## Pdap1 (28 kDa heat- and acid-stable phosphoprotein), Mus musculus (entries 1 to 222 of 444)

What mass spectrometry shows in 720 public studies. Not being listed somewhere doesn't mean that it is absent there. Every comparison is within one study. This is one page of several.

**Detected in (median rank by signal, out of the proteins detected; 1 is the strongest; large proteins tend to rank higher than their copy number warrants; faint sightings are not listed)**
  pancreatic cancer organoids; rank 280 of 5100 (1 study)
  pancreatic cancer cells; rank 350 of 7100 (1 study)
  Pfa1 embryonic fibroblasts; rank 220 of 1900 (1 study)
  podocytes; rank 430 of 7400 (1 study)
  small cell lung cancer cells; rank 400 of 5700 (1 study)
  abscess interface (Mus musculus with Staphylococcus aureus); rank 250 of 2200 (1 study)
  Hoxb8-FL cells; rank 280 of 2600 (1 study)
  cardiac endothelial cells; rank 260 of 2100 (1 study)
  neuroblastoma tumor; rank 520 of 8200 (2 studies, 360 to 680)
  kidney abscess (Mus musculus with Staphylococcus aureus); rank 260 of 2100 (1 study)
  inhibitory forebrain neurons; rank 360 of 3800 (1 study)
  reticulocytes; rank 260 of 2000 (1 study)
  pluripotent stem cells; rank 500 of 7000 (1 study)
  CGR8 cells; rank 470 of 6000 (1 study)
  lung adenocarcinoma cells; rank 460 of 5500 (1 study)
  pancreatic epithelial cells; rank 450 of 5400 (1 study)
  induced regulatory T cells; rank 390 of 3800 (1 study)
  kidney cortex; rank 290 of 1800 (1 study)
  tenocytes; rank 540 of 6200 (1 study)
  cardiac outflow tract; rank 560 of 6200 (1 study)
  MPC3 cells; rank 380 of 2500 (1 study)
  Renca cells; rank 230 of 920 (1 study)
  mast cells; rank 630 of 6600 (1 study)
  hematopoietic progenitor cells; rank 630 of 6600 (1 study)
  Neuro-2a cells; rank 570 of 5200 (4 studies, 460 to 570)
  MEF cells; rank 570 of 5100 (1 study)
  cancer-associated fibroblasts; rank 600 of 5500 (1 study)
  Pfa1 cells; rank 520 of 4100 (1 study)
  posterior presomitic mesoderm; rank 710 of 7400 (1 study)
  embryonic cerebral cortex; rank 660 of 6200 (2 studies, 490 to 820)
  Hepa 1-6 cells; rank 670 of 6100 (2 studies, 320 to 1000)
  somites; rank 740 of 7500 (1 study)
  B16-F10 cells; rank 760 of 7400 (1 study)
  cultured microglia; rank 760 of 7000 (1 study)
  CD8+ T cells; rank 730 of 6500 (14 studies, middle half 550 to 990)
  E0771 cells; rank 700 of 6000 (1 study)
  midbrain; rank 650 of 5100 (1 study)
  KPK cells; rank 550 of 3700 (1 study)
  neural stem cells; rank 580 of 4000 (3 studies, 390 to 820)
  C2C12 cells; rank 730 of 6100 (2 studies, 520 to 940)
  femur; rank 740 of 6200 (1 study)
  skin fibroblasts; rank 690 of 5400 (1 study)
  blood progenitor cells; rank 860 of 8300 (1 study)
  natural killer cells; rank 640 of 4600 (2 studies, 370 to 910)
  spinal cord stem cell cultures; rank 670 of 4900 (1 study)
  embryonic fibroblasts; rank 670 of 4800 (26 studies, middle half 540 to 1000)
  renal proximal tubule cells; rank 440 of 2000 (1 study)
  CLU177 cells; rank 620 of 4100 (1 study)
  anterior presomitic mesoderm; rank 840 of 7500 (1 study)
  mini-oocytes; rank 760 of 6000 (1 study)
  muscle stem cells; rank 770 of 5900 (2 studies, 470 to 1100)
  Paneth cells (Mus musculus with Salmonella enterica); rank 680 of 4600 (1 study)
  activated splenocytes; rank 720 of 5000 (1 study)
  spermatogonia; rank 790 of 5900 (2 studies, 680 to 890)
  Paneth cells; rank 690 of 4600 (1 study)
  olfactory bulb; rank 630 of 3600 (3 studies, 520 to 1300)
  pancreatic islets; rank 790 of 5700 (6 studies, 430 to 1000)
  paw skin; rank 870 of 6900 (2 studies, 860 to 880)
  KP-1 cells; rank 630 of 3600 (1 study)
  bone marrow inflammatory monocytes; rank 880 of 6700 (1 study)
  muscle-tendon junction; rank 640 of 3400 (1 study)
  hepatoma cells; rank 1000 of 8600 (1 study)
  embryonic stem cells; rank 770 of 4900 (26 studies, middle half 570 to 1100)
  head; rank 840 of 5800 (1 study)
  IMG microglial cells; rank 970 of 7700 (2 studies, 950 to 1000)
  BV-2 cells; rank 870 of 6000 (5 studies, 470 to 1100)
  LM3 cells; rank 870 of 5800 (1 study)
  NIH-3T3 cells; rank 780 of 4600 (8 studies, middle half 540 to 1000)
  spermatocytes; rank 970 of 7000 (1 study)
  fetal liver HSPCs; rank 720 of 3800 (1 study)
  gonadal white adipocytes; rank 1000 of 7600 (1 study)
  RAW264.7 cells; rank 830 of 4900 (5 studies, 420 to 1200)
  pelvis; rank 930 of 6100 (1 study)
  intestine; rank 1000 of 7600 (3 studies, 960 to 1100)
  MutuDC cells; rank 960 of 6400 (1 study)
  activated T cells; rank 570 of 2300 (1 study)
  RIL-175 cells; rank 520 of 1900 (1 study)
  mIMCD-3 cells; rank 880 of 5100 (2 studies, 790 to 970)
  pancreas; rank 1000 of 7000 (3 studies, 540 to 1700)
  BMA3.1A7 cells; rank 930 of 5500 (1 study)
  spinal cord neural stem cells; rank 920 of 5400 (1 study)
  neocortex; rank 910 of 5100 (1 study)
  AML12 cells; rank 810 of 4100 (3 studies, 640 to 1100)
  kidney medullary cells; rank 830 of 4200 (1 study)
  lens; rank 710 of 3100 (2 studies, 660 to 760)
  GT1-7 cells; rank 790 of 3700 (1 study)
  pre-B cells; rank 710 of 3000 (2 studies, 600 to 820)
  immortalized bone marrow-derived macrophages; rank 860 of 4400 (5 studies, 770 to 3100)
  bEnd.3 cells; rank 950 of 5300 (2 studies, 740 to 1200)
  CD4+ T cells; rank 1000 of 6100 (9 studies, middle half 870 to 1100)
  lymph node T cells; rank 1100 of 7000 (1 study)
  frontal cortex; rank 960 of 5400 (2 studies, 560 to 1400)
  peritoneal macrophages; rank 1100 of 6800 (1 study)
  C2C12 myoblasts; rank 540 of 1700 (1 study)
  MC3T3 cells; rank 290 of 480 (1 study)
  Hoxb8 progenitor cells; rank 920 of 4800 (1 study)
  forearm bone; rank 1100 of 6400 (1 study)
  lineage-negative bone marrow cells; rank 860 of 4000 (1 study)
  epididymal white adipose tissue; rank 1000 of 5500 (4 studies, 670 to 1500)
  thymus; rank 1200 of 7800 (3 studies, 1000 to 1400)
  primary hepatocytes; rank 970 of 4900 (2 studies, 360 to 1600)
  peripheral nerve; rank 750 of 2900 (1 study)
  forebrain excitatory neurons; rank 950 of 4700 (1 study)
  iKras PDAC cells; rank 1000 of 5100 (1 study)
  cortical projection neurons; rank 530 of 1400 (1 study)
  granulosa cells; rank 800 of 3200 (1 study)
  tail tendon; rank 680 of 2300 (1 study)
  liver sinusoidal endothelial cells; rank 1100 of 6500 (1 study)
  embryo head; rank 1200 of 7400 (1 study)
  blood basophils; rank 870 of 3700 (1 study)
  cytotoxic T cells; rank 1200 of 6600 (5 studies, 870 to 1400)
  cortical neurons; rank 1100 of 5200 (8 studies, middle half 540 to 1500)
  Hoxb8-derived macrophages; rank 1100 of 5100 (2 studies, 830 to 1300)
  cultured hippocampal neurons; rank 980 of 4400 (1 study)
  brainstem; rank 1100 of 5000 (2 studies, 910 to 1200)
  leukemia stem cells; rank 1200 of 6100 (2 studies, 1000 to 1300)
  3T3-L1 adipocytes; rank 820 of 3000 (1 study)
  hypothalamus; rank 1200 of 6200 (6 studies, 660 to 2200)
  spleen; rank 1200 of 6600 (11 studies, middle half 1100 to 1600)
  neural progenitor cells; rank 740 of 2400 (3 studies, 700 to 1200)
  mammary tumor cells; rank 800 of 2800 (2 studies, 620 to 980)
  round spermatids; rank 1200 of 6100 (2 studies, 1200 to 1300)
  cerebellum; rank 1100 of 5500 (9 studies, middle half 1100 to 1400)
  cortex; rank 890 of 3400 (4 studies, 440 to 1700)
  microglia; rank 1200 of 6300 (7 studies, 750 to 3600)
  dorsal root ganglion; rank 1400 of 7900 (3 studies, 1300 to 1500)
  striatum; rank 1100 of 5100 (9 studies, middle half 750 to 1600)
  cortical cultures; rank 820 of 2700 (2 studies, 240 to 1400)
  prefrontal cortex; rank 1200 of 5600 (4 studies, 870 to 4200)
  ventral tegmental area; rank 900 of 3200 (1 study)
  thoracic aorta; rank 1400 of 7900 (1 study)
  MIN6 cells; rank 1200 of 5600 (2 studies, 970 to 1400)
  jejunum; rank 1300 of 6700 (2 studies, 1200 to 1500)
  bone marrow monocytes; rank 1000 of 4100 (1 study)
  nucleus accumbens; rank 970 of 3500 (2 studies, 930 to 1000)
  hematopoietic stem cells; rank 650 of 1500 (3 studies, 520 to 1100)
  morula; rank 1100 of 4300 (2 studies, 580 to 1600)
  splenic red pulp macrophages; rank 1300 of 6400 (1 study)
  B16 cells; rank 1300 of 5600 (1 study)
  aorta; rank 1100 of 4000 (4 studies, 840 to 1200)
  LLC cells; rank 1200 of 5500 (1 study)
  J774A.1 cells; rank 1300 of 5900 (1 study)
  kidney glomerulus; rank 1600 of 8800 (1 study)
  soleus muscle; rank 1100 of 4500 (6 studies, 290 to 2000)
  muscle; rank 1000 of 3500 (2 studies)
  fibroblasts; rank 1400 of 6400 (2 studies, 820 to 1900)
  RAW264.7 cells (Mus musculus with Streptococcus suis); rank 920 of 2800 (1 study)
  thalamus; rank 1600 of 8800 (1 study)
  large intestine; rank 1500 of 7300 (1 study)
  hepatocytes; rank 1300 of 5300 (4 studies, 610 to 3300)
  prostate; rank 980 of 3100 (2 studies, 980 to 990)
  sciatic nerve; rank 1300 of 5500 (6 studies, 810 to 2200)
  full-grown oocytes; rank 1000 of 3200 (2 studies)
  spinal cord; rank 1000 of 3300 (5 studies, 670 to 1800)
  cortical neurons (Mus musculus with West Nile virus); rank 1300 of 4800 (1 study)
  quadriceps muscle; rank 1000 of 3100 (3 studies, 340 to 1700)
  sublingual gland; rank 1100 of 3900 (1 study)
  motor cortex; rank 840 of 2100 (1 study)
  NCU10K cells; rank 1100 of 3600 (1 study)
  skeletal muscle; rank 1100 of 3500 (14 studies, middle half 840 to 1200)
  tibialis anterior muscle; rank 920 of 2500 (2 studies, 620 to 1200)
  γδT17 cells; rank 1400 of 6100 (1 study)
  visceral adipose tissue; rank 1500 of 6300 (2 studies, 770 to 2200)
  ovary; rank 1600 of 6900 (2 studies, 1300 to 1800)
  retina; rank 1200 of 4400 (11 studies, middle half 1100 to 1400)
  submandibular gland; rank 1200 of 3900 (1 study)
  tendon; rank 1100 of 3600 (1 study)
  brain endothelial cells; rank 1300 of 4900 (4 studies, 990 to 1700)
  lung tumor; rank 1300 of 5000 (2 studies, 1100 to 1600)
  bone marrow pro/pre-B cells; rank 1200 of 4200 (1 study)
  osteoclasts; rank 1100 of 3400 (1 study)
  cerebral cortex; rank 1300 of 5000 (13 studies, middle half 950 to 1800)
  bone marrow-derived macrophages; rank 1400 of 5100 (11 studies, middle half 1200 to 1800)
  lung neutrophils; rank 1200 of 4000 (2 studies, 1100 to 1400)
  gonadal adipose tissue; rank 1500 of 6400 (1 study)
  intestinal organoids; rank 1300 of 4600 (3 studies, 1000 to 1400)
  NSC-34 cells; rank 1600 of 6300 (1 study)
  skin; rank 1000 of 2700 (3 studies, 800 to 1500)
  Th17 cells; rank 1300 of 4600 (2 studies, 660 to 2000)
  colon epithelium (Mus musculus with Citrobacter rodentium); rank 1600 of 6300 (1 study)
  C2C12 myotubes; rank 1200 of 3800 (3 studies, 910 to 4800)
  cortical GFP-negative cells; rank 1200 of 3900 (2 studies, 1200 to 1300)
  forebrain; rank 1700 of 7600 (1 study)
  lung tumor-derived cells; rank 850 of 1800 (1 study)
  immortalized macrophages; rank 1200 of 3400 (2 studies, 340 to 2000)
  calvarial osteoblasts; rank 1400 of 4800 (1 study)
  subcutaneous white adipose tissue; rank 1600 of 6100 (3 studies, 1000 to 2200)
  gastruloids; rank 1400 of 5000 (1 study)
  Ba/F3 cells; rank 1500 of 5300 (2 studies, 1000 to 1900)
  activated B cells; rank 1800 of 7800 (2 studies, 1100 to 2500)
  ileum; rank 1600 of 6100 (1 study)
  pericytes; rank 1500 of 5000 (1 study)
  naive CD8+ T cells; rank 1400 of 4700 (2 studies, 1300 to 1500)
  primary myoblasts; rank 1500 of 5000 (2 studies, 1100 to 1800)
  embryo; rank 1500 of 5400 (2 studies, 910 to 2100)
  marginal zone B cells; rank 1400 of 4900 (1 study)
  peritoneal exudate cells; rank 1400 of 4700 (1 study)
  type II pneumocytes; rank 830 of 1600 (1 study)
  splenic marginal zone B cells; rank 1500 of 4900 (1 study)
  left ventricle; rank 1400 of 4900 (4 studies, 930 to 1900)
  reprogrammed hepatocytes; rank 1300 of 3800 (1 study)
  distal colon; rank 1600 of 6000 (1 study)
  gastrocnemius muscle; rank 1300 of 3800 (4 studies, 320 to 1600)
  glomeruli; rank 2100 of 9700 (1 study)
  preCFU-E bone marrow progenitors; rank 1400 of 4400 (1 study)
  brain; rank 1500 of 5000 (41 studies, middle half 1200 to 1700)
  testis; rank 1600 of 5500 (8 studies, middle half 1400 to 1700)
  bone marrow-derived dendritic cells; rank 1200 of 3200 (1 study)
  stomach; rank 1900 of 7700 (3 studies, 1700 to 2900)
  lung; rank 1600 of 5800 (17 studies, middle half 1500 to 1800)
  diaphragm; rank 1700 of 6100 (1 study)
  bone marrow neutrophils; rank 1400 of 4000 (3 studies, 510 to 1600)
  hippocampus; rank 1400 of 4400 (36 studies, middle half 1100 to 1700)
  preMegE bone marrow progenitors; rank 1400 of 4200 (1 study)
  T cells; rank 1500 of 5100 (4 studies, 670 to 2200)
  liver; rank 1500 of 4900 (80 studies, middle half 1200 to 1900)
  proximal colon; rank 1700 of 5900 (1 study)
  Y1 cells; rank 1300 of 3400 (1 study)
  spleen T cells; rank 1300 of 3300 (1 study)
  heart left ventricle; rank 1500 of 4600 (4 studies, 690 to 1700)
  flexor digitorum brevis muscle; rank 900 of 1700 (1 study)
  heart; rank 1500 of 4300 (24 studies, middle half 1100 to 2100)